## Human MCF-7 breast cancer cells treated with extracellular vesicles from mouse 3T3-L1 adipocytes

Fat tissue surrounds breast tumours, and adipocytes release extracellular vesicles carrying proteins, lipids and RNA that can be taken up by nearby cells. Vesicles were isolated from the conditioned medium of differentiated mouse 3T3-L1 adipocytes and added at 2 µg/ml for 48 hours to oestrogen receptor alpha-positive MCF-7 breast cancer cells. Whole-cell proteins were then compared with untreated MCF-7 cells by label-free data-independent acquisition mass spectrometry.

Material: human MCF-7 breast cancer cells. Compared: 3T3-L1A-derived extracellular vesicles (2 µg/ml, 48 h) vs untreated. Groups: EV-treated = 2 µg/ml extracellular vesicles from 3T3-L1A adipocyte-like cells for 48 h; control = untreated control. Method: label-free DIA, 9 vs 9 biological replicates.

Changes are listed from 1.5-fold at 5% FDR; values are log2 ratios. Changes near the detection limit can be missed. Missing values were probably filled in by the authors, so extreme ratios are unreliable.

Of 3859 proteins tested, 96 were higher and 84 lower in “EV-treated” than in “control”.

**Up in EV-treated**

| gene | protein name | log2 ratio |
| --- | --- | --- |
| ATP5IF1 | ATPase inhibitor, mitochondrial | +2.9 |
| ATP5MK | ATP synthase F(0) complex subunit k, mitochondrial | +2.6 |
| RABIF | Guanine nucleotide exchange factor MSS4 | +2.5 |
| COX17 | Cytochrome c oxidase copper chaperone | +1.9 |
| SDHD | Succinate dehydrogenase [ubiquinone] cytochrome b small subunit, mitochondrial | +1.8 |
| AGPAT1 | 1-acyl-sn-glycerol-3-phosphate acyltransferase alpha | +1.7 |
| TMEM87B | Transmembrane protein 87B | +1.6 |
| POLR2G | DNA-directed RNA polymerase II subunit RPB7 | +1.6 |
| AIG1 | Androgen-induced gene 1 protein | +1.5 |
| LIPA | Lysosomal acid lipase/cholesteryl ester hydrolase | +1.5 |
| FBXO7 | F-box only protein 7 | +1.4 |
| VMP1 | Vacuole membrane protein 1 | +1.4 |
| MT-ATP6 | ATP synthase F(0) complex subunit a | +1.3 |
| AFAP1 | Actin filament-associated protein 1 | +1.3 |
| YARS2 | Tyrosine--tRNA ligase, mitochondrial | +1.2 |
| SDHC | Succinate dehydrogenase cytochrome b560 subunit, mitochondrial | +1.2 |
| STAG2 | Cohesin subunit SA-2 | +1.2 |
| BIN3 | Bridging integrator 3 | +1.2 |
| MRPL4 | Large ribosomal subunit protein uL4m | +1.2 |
| H2AZ1/H2AZ2 | Histone H2A.Z | +1.1 |
| PRKCA | Protein kinase C alpha type | +1.1 |
| NSUN4 | 5-cytosine rRNA methyltransferase NSUN4 | +1.1 |
| POLD2 | DNA polymerase delta subunit 2 | +1.1 |
| RPL26 | Large ribosomal subunit protein uL24 | +1.1 |
| TUBGCP2 | Gamma-tubulin complex component 2 | +1.1 |
| HOMER3 | Homer protein homolog 3 | +1.0 |
| LHPP | Phospholysine phosphohistidine inorganic pyrophosphate phosphatase | +1.0 |
| TYSND1 | Peroxisomal leader peptide-processing protease | +1.0 |
| TTC9C | Tetratricopeptide repeat protein 9C | +1.0 |
| BCL9L | B-cell CLL/lymphoma 9-like protein | +1.0 |
| MAP4K5 | Mitogen-activated protein kinase kinase kinase kinase 5 | +1.0 |
| HPF1 | Histone PARylation factor 1 | +1.0 |
| GEMIN6 | Gem-associated protein 6 | +1.0 |
| AMFR | E3 ubiquitin-protein ligase AMFR | +1.0 |
| TIMM23/TIMM23B | Mitochondrial import inner membrane translocase subunit Tim23 | +0.9 |
| ARMC1 | Armadillo repeat-containing protein 1 | +0.9 |
| DNAJC11 | DnaJ homolog subfamily C member 11 | +0.9 |
| BCL2 | Apoptosis regulator Bcl-2 | +0.9 |
| ARHGEF18 | Rho guanine nucleotide exchange factor 18 | +0.9 |
| NMRAL1 | NmrA-like family domain-containing protein 1 | +0.9 |
| SNRPGP15/SNRPG | Putative small nuclear ribonucleoprotein G-like protein 15 | +0.9 |
| PPM1H | Protein phosphatase 1H | +0.9 |
| TMEM38B | Trimeric intracellular cation channel type B | +0.9 |
| ALG9 | Alpha-1,2-mannosyltransferase ALG9 | +0.9 |
| RPS29 | Small ribosomal subunit protein uS14 | +0.9 |
| EHBP1L1 | EH domain-binding protein 1-like protein 1 | +0.9 |
| KRI1 | Protein KRI1 homolog | +0.9 |
| CD58 | Lymphocyte function-associated antigen 3 | +0.8 |
| C8orf82 | UPF0598 protein C8orf82 | +0.8 |
| SLC35A1 | CMP-sialic acid transporter | +0.8 |
| MPDU1 | Mannose-P-dolichol utilization defect 1 protein | +0.8 |
| GCA | Grancalcin | +0.8 |
| IRF2BP1 | Interferon regulatory factor 2-binding protein 1 | +0.8 |
| NLE1 | Notchless protein homolog 1 | +0.8 |
| TSPO | Translocator protein | +0.8 |
| RHOD | Rho-related GTP-binding protein RhoD | +0.8 |
| RHPN2 | Rhophilin-2 | +0.8 |
| TBC1D23 | TBC1 domain family member 23 | +0.8 |
| H2AC11/H2AC20/H2AC18/… | Histone H2A type 1 | +0.8 |
| DNAJC19 | Mitochondrial import inner membrane translocase subunit TIM14 | +0.7 |
| GSTM5 | Glutathione S-transferase Mu 5 | +0.7 |
| GEMIN2 | Gem-associated protein 2 | +0.7 |
| ALG8 | Dolichyl pyrophosphate Glc1Man9GlcNAc2 alpha-1,3-glucosyltransferase | +0.7 |
| XIAP | E3 ubiquitin-protein ligase XIAP | +0.7 |
| WDR6 | tRNA (34-2'-O)-methyltransferase regulator WDR6 | +0.7 |
| PATL1 | Protein PAT1 homolog 1 | +0.7 |
| CMC1 | COX assembly mitochondrial protein homolog | +0.7 |
| ZFP91 | E3 ubiquitin-protein ligase ZFP91 | +0.7 |
| GABARAPL2 | Gamma-aminobutyric acid receptor-associated protein-like 2 | +0.7 |
| ACOT8 | Acyl-coenzyme A thioesterase 8 | +0.7 |
| LSM3 | U6 snRNA-associated Sm-like protein LSm3 | +0.7 |
| QPCTL | Glutaminyl-peptide cyclotransferase-like protein | +0.7 |
| FHL3 | Four and a half LIM domains protein 3 | +0.7 |
| MLH1 | DNA mismatch repair protein Mlh1 | +0.7 |
| HLA-C | HLA class I histocompatibility antigen, C alpha chain | +0.7 |
| DDX50 | ATP-dependent RNA helicase DDX50 | +0.7 |
| HNMT | Histamine N-methyltransferase | +0.6 |
| PPP2R1B | Serine/threonine-protein phosphatase 2A 65 kDa regulatory subunit A beta isoform | +0.6 |
| MEA1 | Male-enhanced antigen 1 | +0.6 |
| RFTN1 | Raftlin | +0.6 |
| XRCC1 | DNA repair protein XRCC1 | +0.6 |
| GOSR1 | Golgi SNAP receptor complex member 1 | +0.6 |
| LAGE3 | EKC/KEOPS complex subunit LAGE3 | +0.6 |
| DVL2 | Segment polarity protein dishevelled homolog DVL-2 | +0.6 |
| ENPP4 | Bis(5'-adenosyl)-triphosphatase ENPP4 | +0.6 |
| MACROH2A1 | Core histone macro-H2A.1 | +0.6 |
| RPL36AL | Ribosomal protein eL42-like | +0.6 |
| MRPL3 | Large ribosomal subunit protein uL3m | +0.6 |
| TXNL4A | Thioredoxin-like protein 4A | +0.6 |
| CDKAL1 | Threonylcarbamoyladenosine tRNA methylthiotransferase | +0.6 |
| C15orf40 | UPF0235 protein C15orf40 | +0.6 |
| TIMM8B | Mitochondrial import inner membrane translocase subunit Tim8 B | +0.6 |
| TAPBP | Tapasin | +0.6 |
| MRPL20 | Large ribosomal subunit protein bL20m | +0.6 |
| ERI3 | ERI1 exoribonuclease 3 | +0.6 |
| RNF7 | RING-box protein 2 | +0.6 |

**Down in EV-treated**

| symbol | protein name | log2 ratio |
| --- | --- | --- |
| C1QBP | Complement component 1 Q subcomponent-binding protein, mitochondrial | -2.7 |
| CLIC6 | Chloride intracellular channel protein 6 | -2.1 |
| TUBA1C | Tubulin alpha-1C chain | -1.8 |
| GSTM2 | Glutathione S-transferase Mu 2 | -1.5 |
| UBQLN2 | Ubiquilin-2 | -1.5 |
| NUP62 | Nuclear pore glycoprotein p62 | -1.4 |
| EIF1 | Eukaryotic translation initiation factor 1 | -1.4 |
| AASDHPPT | L-aminoadipate-semialdehyde dehydrogenase-phosphopantetheinyl transferase | -1.3 |
| GPRC5A | Retinoic acid-induced protein 3 | -1.3 |
| GSKIP | GSK3B-interacting protein | -1.3 |
| ARL1 | ADP-ribosylation factor-like protein 1 | -1.3 |
| NDUFAB1 | Acyl carrier protein, mitochondrial | -1.2 |
| CBX1 | Chromobox protein homolog 1 | -1.2 |
| RNPS1 | RNA-binding protein with serine-rich domain 1 | -1.2 |
| DEGS1 | Sphingolipid delta(4)-desaturase DES1 | -1.2 |
| CKB | Creatine kinase B-type | -1.1 |
| LAMTOR5 | Ragulator complex protein LAMTOR5 | -1.1 |
| CAPZA1 | F-actin-capping protein subunit alpha-1 | -1.1 |
| TUBB | Tubulin beta chain | -1.1 |
| ENOPH1 | Enolase-phosphatase E1 | -1.1 |
| NEDD8 | Ubiquitin-like protein NEDD8 | -1.1 |
| GOLM1 | Golgi membrane protein 1 | -1.0 |
| MTIF2 | Translation initiation factor IF-2, mitochondrial | -1.0 |
| CHID1 | Chitinase domain-containing protein 1 | -1.0 |
| RPL7L1 | Ribosomal protein uL30-like | -1.0 |
| IFT25 | Intraflagellar transport protein 25 homolog | -1.0 |
| MFGE8 | Lactadherin | -1.0 |
| TGFB2 | Transforming growth factor beta-2 proprotein | -1.0 |
| SAMM50 | Sorting and assembly machinery component 50 homolog | -1.0 |
| LAMTOR1 | Ragulator complex protein LAMTOR1 | -1.0 |
| SOAT1 | Sterol O-acyltransferase 1 | -1.0 |
| DERA | Deoxyribose-phosphate aldolase | -1.0 |
| TOP2B | DNA topoisomerase 2-beta | -0.9 |
| SLC38A2 | Sodium-coupled neutral amino acid symporter 2 | -0.9 |
| UFM1 | Ubiquitin-fold modifier 1 | -0.9 |
| GLB1 | Beta-galactosidase | -0.9 |
| SSR4 | Translocon-associated protein subunit delta | -0.9 |
| RPP30 | Ribonuclease P protein subunit p30 | -0.9 |
| CRKL | Crk-like protein | -0.8 |
| CNOT3 | CCR4-NOT transcription complex subunit 3 | -0.8 |
| NT5E | 5'-nucleotidase | -0.8 |
| MRPL55 | Large ribosomal subunit protein mL55 | -0.8 |
| MRPL28 | Large ribosomal subunit protein bL28m | -0.8 |
| JMJD6 | Bifunctional arginine demethylase and lysyl-hydroxylase JMJD6 | -0.8 |
| STAT2 | Signal transducer and activator of transcription 2 | -0.8 |
| RAB21 | Ras-related protein Rab-21 | -0.8 |
| CEP43 | Centrosomal protein 43 | -0.8 |
| PFDN6 | Prefoldin subunit 6 | -0.8 |
| NOP14 | Nucleolar protein 14 | -0.7 |
| TELO2 | Telomere length regulation protein TEL2 homolog | -0.7 |
| RABGGTB | Geranylgeranyl transferase type-2 subunit beta | -0.7 |
| MSI2 | RNA-binding protein Musashi homolog 2 | -0.7 |
| PRKAB1 | 5'-AMP-activated protein kinase subunit beta-1 | -0.7 |
| CDC123 | Translation initiation factor eIF2 assembly protein | -0.7 |
| CTSL | Procathepsin L | -0.7 |
| ENO2 | Gamma-enolase | -0.7 |
| CUTA | Protein CutA | -0.7 |
| CLIC1 | Chloride intracellular channel protein 1 | -0.7 |
| HNRNPR | Heterogeneous nuclear ribonucleoprotein R | -0.7 |
| PPP1CC | Serine/threonine-protein phosphatase PP1-gamma catalytic subunit | -0.7 |
| RPLP2 | Large ribosomal subunit protein P2 | -0.7 |
| RPS27A | Ubiquitin-ribosomal protein eS31 fusion protein | -0.7 |
| UCK2 | Uridine-cytidine kinase 2 | -0.7 |
| USP39 | Ubiquitin carboxyl-terminal hydrolase 39 | -0.7 |
| SH3BGRL3 | SH3 domain-binding glutamic acid-rich-like protein 3 | -0.6 |
| COIL | Coilin | -0.6 |
| MAP3K20 | Mitogen-activated protein kinase kinase kinase 20 | -0.6 |
| DDOST | Dolichyl-diphosphooligosaccharide--protein glycosyltransferase 48 kDa subunit | -0.6 |
| GBP1 | Guanylate-binding protein 1 | -0.6 |
| MRPS17 | Small ribosomal subunit protein uS17m | -0.6 |
| STAM | Signal transducing adapter molecule 1 | -0.6 |
| ENDOD1 | Endonuclease domain-containing 1 protein | -0.6 |
| NUP43 | Nucleoporin Nup43 | -0.6 |
| ANXA2 | Annexin A2 | -0.6 |
| PDCL3 | Phosducin-like protein 3 | -0.6 |
| GLRX5 | Glutaredoxin-related protein 5, mitochondrial | -0.6 |
| NUTF2 | Nuclear transport factor 2 | -0.6 |
| CAPZA2 | F-actin-capping protein subunit alpha-2 | -0.6 |
| PPP3R1 | Calcineurin subunit B type 1 | -0.6 |
| RMDN3 | Regulator of microtubule dynamics protein 3 | -0.6 |
| IREB2 | Iron-responsive element-binding protein 2 | -0.6 |
| RPSA | Small ribosomal subunit protein uS2 | -0.6 |
| LIG3 | DNA ligase 3 | -0.6 |
| SRSF11 | Serine/arginine-rich splicing factor 11 | -0.6 |

Several components of mitochondrial energy metabolism are higher after treatment, including ATP synthase subunits (ATP5MK, MT-ATP6), succinate dehydrogenase subunits SDHC and SDHD, and the copper chaperone COX17. The mitochondrial ATP synthase inhibitor ATP5IF1 rises most, while the mitochondrial matrix protein C1QBP falls most. The vesicles come from mouse cells, so some signals could come partly from vesicle cargo whose peptides match human sequences.